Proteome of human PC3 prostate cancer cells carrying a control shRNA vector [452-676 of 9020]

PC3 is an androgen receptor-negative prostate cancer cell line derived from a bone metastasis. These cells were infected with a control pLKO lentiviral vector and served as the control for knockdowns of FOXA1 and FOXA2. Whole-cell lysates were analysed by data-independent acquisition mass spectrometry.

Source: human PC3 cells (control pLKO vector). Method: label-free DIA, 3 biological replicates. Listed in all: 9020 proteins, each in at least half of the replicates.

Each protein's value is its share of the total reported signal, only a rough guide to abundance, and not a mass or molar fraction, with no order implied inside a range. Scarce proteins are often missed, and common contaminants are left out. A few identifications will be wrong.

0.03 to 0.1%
{"symbol": "AARS1", "name": "Alanine--tRNA ligase, cytoplasmic"}
{"symbol": "ABCF1", "name": "ATP-binding cassette sub-family F member 1"}
{"symbol": "ABHD10", "name": "Palmitoyl-protein thioesterase ABHD10, mitochondrial"}
{"symbol": "ACAT2", "name": "Acetyl-CoA acetyltransferase, cytosolic"}
{"symbol": "ACP1", "name": "Low molecular weight phosphotyrosine protein phosphatase"}
{"symbol": "ACTR2", "name": "Actin-related protein 2"}
{"symbol": "ACTR3", "name": "Actin-related protein 3"}
{"symbol": "AHNAK2", "name": "Protein AHNAK2"}
{"symbol": "AIFM1", "name": "Apoptosis-inducing factor 1, mitochondrial"}
{"symbol": "AK1", "name": "Adenylate kinase isoenzyme 1"}
{"symbol": "AKR7A2", "name": "Aflatoxin B1 aldehyde reductase member 2"}
{"symbol": "ALDH7A1", "name": "Alpha-aminoadipic semialdehyde dehydrogenase"}
{"symbol": "ALYREF", "name": "THO complex subunit 4"}
{"symbol": "ANXA1", "name": "Annexin A1"}
{"symbol": "ANXA3", "name": "Annexin A3"}
{"symbol": "AP2A1", "name": "AP-2 complex subunit alpha-1"}
{"symbol": "AP2B1", "name": "AP-2 complex subunit beta"}
{"symbol": "APEX1", "name": "DNA repair nuclease/redox regulator APEX1"}
{"symbol": "API5", "name": "Apoptosis inhibitor 5"}
{"symbol": "ARCN1", "name": "Coatomer subunit delta"}
{"symbol": "ARF4", "name": "ADP-ribosylation factor 4"}
{"symbol": "ARL3", "name": "ADP-ribosylation factor-like protein 3"}
{"symbol": "ATAD3A", "name": "ATPase family AAA domain-containing protein 3A"}
{"symbol": "ATP1B1", "name": "Sodium/potassium-transporting ATPase subunit beta-1"}
{"symbol": "ATP2A2", "name": "Sarcoplasmic/endoplasmic reticulum calcium ATPase 2"}
{"symbol": "ATP5PB", "name": "ATP synthase peripheral stalk subunit b, mitochondrial"}
{"symbol": "ATP5PD", "name": "ATP synthase peripheral stalk subunit d, mitochondrial"}
{"symbol": "BCAP31", "name": "B-cell receptor-associated protein 31"}
{"symbol": "C11orf54", "name": "Ester hydrolase C11orf54"}
{"symbol": "C11orf68", "name": "UPF0696 protein C11orf68"}
{"symbol": "CAD", "name": "Multifunctional protein CAD"}
{"symbol": "CAMK2G", "name": "Calcium/calmodulin-dependent protein kinase type II subunit gamma"}
{"symbol": "CAND1", "name": "Cullin-associated NEDD8-dissociated protein 1"}
{"symbol": "CAP1", "name": "Adenylyl cyclase-associated protein 1"}
{"symbol": "CAPN1", "name": "Calpain-1 catalytic subunit"}
{"symbol": "CD151", "name": "CD151 antigen"}
{"symbol": "CDC42", "name": "Cell division control protein 42 homolog"}
{"symbol": "CFL2", "name": "Cofilin-2"}
{"symbol": "CHMP4B", "name": "Charged multivesicular body protein 4b"}
{"symbol": "CLIC4", "name": "Chloride intracellular channel protein 4"}
{"symbol": "CMBL", "name": "Carboxymethylenebutenolidase homolog"}
{"symbol": "COL6A1", "name": "Collagen alpha-1(VI) chain"}
{"symbol": "COLGALT1", "name": "Procollagen galactosyltransferase 1"}
{"symbol": "COPA", "name": "Coatomer subunit alpha"}
{"symbol": "COPB1", "name": "Coatomer subunit beta"}
{"symbol": "CRIP2", "name": "Cysteine-rich protein 2"}
{"symbol": "CS", "name": "Citrate synthase, mitochondrial"}
{"symbol": "CTPS1", "name": "CTP synthase 1"}
{"symbol": "DDX1", "name": "ATP-dependent RNA helicase DDX1"}
{"symbol": "DDX18", "name": "ATP-dependent RNA helicase DDX18"}
{"symbol": "DERL1", "name": "Derlin-1"}
{"symbol": "DHCR7", "name": "7-dehydrocholesterol reductase"}
{"symbol": "EEF1B2", "name": "Elongation factor 1-beta"}
{"symbol": "EFHD2", "name": "EF-hand domain-containing protein D2"}
{"symbol": "EIF2S2", "name": "Eukaryotic translation initiation factor 2 subunit 2"}
{"symbol": "EIF2S3", "name": "Eukaryotic translation initiation factor 2 subunit 3"}
{"symbol": "EIF3A", "name": "Eukaryotic translation initiation factor 3 subunit A"}
{"symbol": "EIF3B", "name": "Eukaryotic translation initiation factor 3 subunit B"}
{"symbol": "EIF3C", "name": "Eukaryotic translation initiation factor 3 subunit C"}
{"symbol": "EIF3E", "name": "Eukaryotic translation initiation factor 3 subunit E"}
{"symbol": "EIF3F", "name": "Eukaryotic translation initiation factor 3 subunit F"}
{"symbol": "EIF4G1", "name": "Eukaryotic translation initiation factor 4 gamma 1"}
{"symbol": "ELOC", "name": "Elongin-C"}
{"symbol": "ESYT1", "name": "Extended synaptotagmin-1"}
{"symbol": "ETHE1", "name": "Persulfide dioxygenase ETHE1, mitochondrial"}
{"symbol": "EZR", "name": "Ezrin"}
{"symbol": "FAH", "name": "Fumarylacetoacetase"}
{"symbol": "FARSB", "name": "Phenylalanine--tRNA ligase beta subunit"}
{"symbol": "FBL", "name": "rRNA 2'-O-methyltransferase fibrillarin"}
{"symbol": "FBN2", "name": "Fibrillin-2"}
{"symbol": "FEN1", "name": "Flap endonuclease 1"}
{"symbol": "FKBP3", "name": "Peptidyl-prolyl cis-trans isomerase FKBP3"}
{"symbol": "FKBP4", "name": "Peptidyl-prolyl cis-trans isomerase FKBP4"}
{"symbol": "G3BP1", "name": "Ras GTPase-activating protein-binding protein 1"}
{"symbol": "GLOD4", "name": "Glyoxalase domain-containing protein 4"}
{"symbol": "GLRX3", "name": "Glutaredoxin-3"}
{"symbol": "GMPS", "name": "GMP synthase [glutamine-hydrolyzing]"}
{"symbol": "GNAI2", "name": "Guanine nucleotide-binding protein G(i) subunit alpha-2"}
{"symbol": "GNB1", "name": "Guanine nucleotide-binding protein G(I)/G(S)/G(T) subunit beta-1"}
{"symbol": "GNG12", "name": "Guanine nucleotide-binding protein G(I)/G(S)/G(O) subunit gamma-12"}
{"symbol": "GNPNAT1", "name": "Glucosamine 6-phosphate N-acetyltransferase"}
{"symbol": "GORASP2", "name": "Golgi reassembly-stacking protein 2"}
{"symbol": "GOT1", "name": "Aspartate aminotransferase, cytoplasmic"}
{"symbol": "GSDMD", "name": "Gasdermin-D"}
{"symbol": "GSPT1", "name": "Eukaryotic peptide chain release factor GTP-binding subunit ERF3A"}
{"symbol": "H2AX", "name": "Histone H2AX"}
{"symbol": "HADH", "name": "Hydroxyacyl-coenzyme A dehydrogenase, mitochondrial"}
{"symbol": "HADHA", "name": "Trifunctional enzyme subunit alpha, mitochondrial"}
{"symbol": "HARS1", "name": "Histidine--tRNA ligase, cytoplasmic"}
{"symbol": "HDAC1", "name": "Histone deacetylase 1"}
{"symbol": "HDGF", "name": "Hepatoma-derived growth factor"}
{"symbol": "HDGFL2", "name": "Hepatoma-derived growth factor-related protein 2"}
{"symbol": "HM13", "name": "Signal peptide peptidase"}
{"symbol": "HMGA1", "name": "High mobility group protein HMG-I/HMG-Y"}
{"symbol": "HMGB3", "name": "High mobility group protein B3"}
{"symbol": "HNRNPF", "name": "Heterogeneous nuclear ribonucleoprotein F"}
{"symbol": "HNRNPH3", "name": "Heterogeneous nuclear ribonucleoprotein H3"}
{"symbol": "HSPBP1", "name": "Hsp70-binding protein 1"}
{"symbol": "IARS1", "name": "Isoleucine--tRNA ligase, cytoplasmic"}
{"symbol": "IARS2", "name": "Isoleucine--tRNA ligase, mitochondrial"}
{"symbol": "IDH2", "name": "Isocitrate dehydrogenase [NADP], mitochondrial"}
{"symbol": "IGF2BP2", "name": "Insulin-like growth factor 2 mRNA-binding protein 2"}
{"symbol": "IGF2BP3", "name": "Insulin-like growth factor 2 mRNA-binding protein 3"}
{"symbol": "IL18", "name": "Interleukin-18"}
{"symbol": "ILF2", "name": "Interleukin enhancer-binding factor 2"}
{"symbol": "IPO4", "name": "Importin-4"}
{"symbol": "ISG15", "name": "Ubiquitin-like protein ISG15"}
{"symbol": "KPNA2", "name": "Importin subunit alpha-1"}
{"symbol": "KPNA4", "name": "Importin subunit alpha-3"}
{"symbol": "LARS1", "name": "Leucine--tRNA ligase, cytoplasmic"}
{"symbol": "LMNB2", "name": "Lamin-B2"}
{"symbol": "LRRC47", "name": "Leucine-rich repeat-containing protein 47"}
{"symbol": "LSM2", "name": "U6 snRNA-associated Sm-like protein LSm2"}
{"symbol": "LSM4", "name": "U6 snRNA-associated Sm-like protein LSm4"}
{"symbol": "LSS", "name": "Lanosterol synthase"}
{"symbol": "MCTS1", "name": "Malignant T-cell-amplified sequence 1"}
{"symbol": "MGST1", "name": "Microsomal glutathione S-transferase 1"}
{"symbol": "MYDGF", "name": "Myeloid-derived growth factor"}
{"symbol": "MYOF", "name": "Myoferlin"}
{"symbol": "NACA", "name": "Nascent polypeptide-associated complex subunit alpha, muscle-specific form"}
{"symbol": "NAMPT", "name": "Nicotinamide phosphoribosyltransferase"}
{"symbol": "NDRG1", "name": "Protein NDRG1"}
{"symbol": "NDUFA9", "name": "NADH dehydrogenase [ubiquinone] 1 alpha subcomplex subunit 9, mitochondrial"}
{"symbol": "NDUFAB1", "name": "Acyl carrier protein, mitochondrial"}
{"symbol": "NSDHL", "name": "Sterol-4-alpha-carboxylate 3-dehydrogenase, decarboxylating"}
{"symbol": "NT5C2", "name": "Cytosolic purine 5'-nucleotidase"}
{"symbol": "NUDT21", "name": "Cleavage and polyadenylation specificity factor subunit 5"}
{"symbol": "NUTF2", "name": "Nuclear transport factor 2"}
{"symbol": "OAT", "name": "Ornithine aminotransferase, mitochondrial"}
{"symbol": "OTUB1", "name": "Ubiquitin thioesterase OTUB1"}
{"symbol": "PAK2", "name": "Serine/threonine-protein kinase PAK 2"}
{"symbol": "PCMT1", "name": "Protein-L-isoaspartate(D-aspartate) O-methyltransferase"}
{"symbol": "PCNA", "name": "Proliferating cell nuclear antigen"}
{"symbol": "PDAP1", "name": "28 kDa heat- and acid-stable phosphoprotein"}
{"symbol": "PDHA1", "name": "Pyruvate dehydrogenase E1 component subunit alpha, somatic form, mitochondrial"}
{"symbol": "PDXK", "name": "Pyridoxal kinase"}
{"symbol": "PEPD", "name": "Xaa-Pro dipeptidase"}
{"symbol": "PFDN2", "name": "Prefoldin subunit 2"}
{"symbol": "PFDN5", "name": "Prefoldin subunit 5"}
{"symbol": "PFDN6", "name": "Prefoldin subunit 6"}
{"symbol": "PFKP", "name": "ATP-dependent 6-phosphofructokinase, platelet type"}
{"symbol": "PIR", "name": "Pirin"}
{"symbol": "PPIF", "name": "Peptidyl-prolyl cis-trans isomerase F, mitochondrial"}
{"symbol": "PPP1CA", "name": "Serine/threonine-protein phosphatase PP1-alpha catalytic subunit"}
{"symbol": "PRDX4", "name": "Peroxiredoxin-4"}
{"symbol": "PRKDC", "name": "DNA-dependent protein kinase catalytic subunit"}
{"symbol": "PROCR", "name": "Endothelial protein C receptor"}
{"symbol": "PRPS1", "name": "Ribose-phosphate pyrophosphokinase 1"}
{"symbol": "PSMA2", "name": "Proteasome subunit alpha type-2"}
{"symbol": "PSMA5", "name": "Proteasome subunit alpha type-5"}
{"symbol": "PSMB1", "name": "Proteasome subunit beta type-1"}
{"symbol": "PSMB2", "name": "Proteasome subunit beta type-2"}
{"symbol": "PSMB4", "name": "Proteasome subunit beta type-4"}
{"symbol": "PSMC1", "name": "26S proteasome regulatory subunit 4"}
{"symbol": "PSMC2", "name": "26S proteasome regulatory subunit 7"}
{"symbol": "PSMC4", "name": "26S proteasome regulatory subunit 6B"}
{"symbol": "PSMC6", "name": "26S proteasome regulatory subunit 10B"}
{"symbol": "PSMD1", "name": "26S proteasome non-ATPase regulatory subunit 1"}
{"symbol": "PSMD13", "name": "26S proteasome non-ATPase regulatory subunit 13"}
{"symbol": "PSMD8", "name": "26S proteasome non-ATPase regulatory subunit 8"}
{"symbol": "PSME2", "name": "Proteasome activator complex subunit 2"}
{"symbol": "PSME3", "name": "Proteasome activator complex subunit 3"}
{"symbol": "PTTG1IP", "name": "Pituitary tumor-transforming gene 1 protein-interacting protein"}
{"symbol": "PUF60", "name": "Poly(U)-binding-splicing factor PUF60"}
{"symbol": "RAB11B", "name": "Ras-related protein Rab-11B"}
{"symbol": "RAB14", "name": "Ras-related protein Rab-14"}
{"symbol": "RANBP1", "name": "Ran-specific GTPase-activating protein"}
{"symbol": "RAP1A", "name": "Ras-related protein Rap-1A"}
{"symbol": "RARS1", "name": "Arginine--tRNA ligase, cytoplasmic"}
{"symbol": "RBBP4", "name": "Histone-binding protein RBBP4"}
{"symbol": "RBM3", "name": "RNA-binding protein 3"}
{"symbol": "RDH11", "name": "Retinol dehydrogenase 11"}
{"symbol": "RPA1", "name": "Replication protein A 70 kDa DNA-binding subunit"}
{"symbol": "RPA3", "name": "Replication protein A 14 kDa subunit"}
{"symbol": "RPL10", "name": "Large ribosomal subunit protein uL16"}
{"symbol": "RPL10A", "name": "Large ribosomal subunit protein uL1"}
{"symbol": "RPL23", "name": "Large ribosomal subunit protein uL14"}
{"symbol": "RPL28", "name": "Large ribosomal subunit protein eL28"}
{"symbol": "RPL37A", "name": "Large ribosomal subunit protein eL43"}
{"symbol": "RPL8", "name": "Large ribosomal subunit protein uL2"}
{"symbol": "RPN1", "name": "Dolichyl-diphosphooligosaccharide--protein glycosyltransferase subunit 1"}
{"symbol": "RPS15", "name": "Small ribosomal subunit protein uS19"}
{"symbol": "RPS23", "name": "Small ribosomal subunit protein uS12"}
{"symbol": "RPS24", "name": "Small ribosomal subunit protein eS24"}
{"symbol": "S100A16", "name": "Protein S100-A16"}
{"symbol": "S100A6", "name": "Protein S100-A6"}
{"symbol": "SAFB2", "name": "Scaffold attachment factor B2"}
{"symbol": "SARNP", "name": "SAP domain-containing ribonucleoprotein"}
{"symbol": "SDHA", "name": "Succinate dehydrogenase [ubiquinone] flavoprotein subunit, mitochondrial"}
{"symbol": "SEC23A", "name": "Protein transport protein Sec23A"}
{"symbol": "SERPINB1", "name": "Leukocyte elastase inhibitor"}
{"symbol": "SET", "name": "Protein SET"}
{"symbol": "SF3B1", "name": "Splicing factor 3B subunit 1"}
{"symbol": "SF3B2", "name": "Splicing factor 3B subunit 2"}
{"symbol": "SFN", "name": "14-3-3 protein sigma"}
{"symbol": "SLIRP", "name": "SRA stem-loop-interacting RNA-binding protein, mitochondrial"}
{"symbol": "SNRPD2", "name": "Small nuclear ribonucleoprotein Sm D2"}
{"symbol": "SNRPGP15/SNRPG", "name": "Putative small nuclear ribonucleoprotein G-like protein 15"}
{"symbol": "SPAG9", "name": "C-Jun-amino-terminal kinase-interacting protein 4"}
{"symbol": "SPTAN1", "name": "Spectrin alpha chain, non-erythrocytic 1"}
{"symbol": "SRP14", "name": "Signal recognition particle 14 kDa protein"}
{"symbol": "SRP68", "name": "Signal recognition particle subunit SRP68"}
{"symbol": "TBCA", "name": "Tubulin-specific chaperone A"}
{"symbol": "TIMM13", "name": "Mitochondrial import inner membrane translocase subunit Tim13"}
{"symbol": "TIMM44", "name": "Mitochondrial import inner membrane translocase subunit TIM44"}
{"symbol": "TMEM109", "name": "Voltage-gated monoatomic cation channel TMEM109"}
{"symbol": "TMEM167A", "name": "Protein kish-A"}
{"symbol": "TOMM22", "name": "Mitochondrial import receptor subunit TOM22 homolog"}
{"symbol": "TPD52", "name": "Tumor protein D52"}
{"symbol": "TRIM25", "name": "E3 ubiquitin/ISG15 ligase TRIM25"}
{"symbol": "UBA6", "name": "Ubiquitin-like modifier-activating enzyme 6"}
{"symbol": "UBE2D3", "name": "Ubiquitin-conjugating enzyme E2 D3"}
{"symbol": "UBE2I", "name": "SUMO-conjugating enzyme UBC9"}
{"symbol": "UBE2L3", "name": "Ubiquitin-conjugating enzyme E2 L3"}
{"symbol": "UBE2M", "name": "NEDD8-conjugating enzyme Ubc12"}
{"symbol": "UCHL3", "name": "Ubiquitin carboxyl-terminal hydrolase isozyme L3"}
{"symbol": "UGDH", "name": "UDP-glucose 6-dehydrogenase"}
{"symbol": "UGP2", "name": "UTP--glucose-1-phosphate uridylyltransferase"}
{"symbol": "VAPA", "name": "Vesicle-associated membrane protein-associated protein A"}
{"symbol": "VARS1", "name": "Valine--tRNA ligase"}
{"symbol": "VAT1", "name": "Synaptic vesicle membrane protein VAT-1 homolog"}
{"symbol": "VPS26A", "name": "Vacuolar protein sorting-associated protein 26A"}
{"symbol": "XPO1", "name": "Exportin-1"}
{"symbol": "ZNRD2", "name": "Protein ZNRD2"}
{"symbol": "ZYX", "name": "Zyxin"}